Oryctolagus cuniculus TGFBI (Transforming growth factor-beta-induced protein ig-h3)

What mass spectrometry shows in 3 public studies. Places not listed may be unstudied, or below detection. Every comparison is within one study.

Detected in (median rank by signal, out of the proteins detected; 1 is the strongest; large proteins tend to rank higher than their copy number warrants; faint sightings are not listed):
- heart left ventricle — #420 of 4300 (1 study)
- liver — #720 of 1100 (1 study)

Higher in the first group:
- 6 weeks after Schistosoma japonicum infection vs before infection — serum of New Zealand rabbits depleted of albumin and IgG — 2.7-fold (n=3, technical repeats)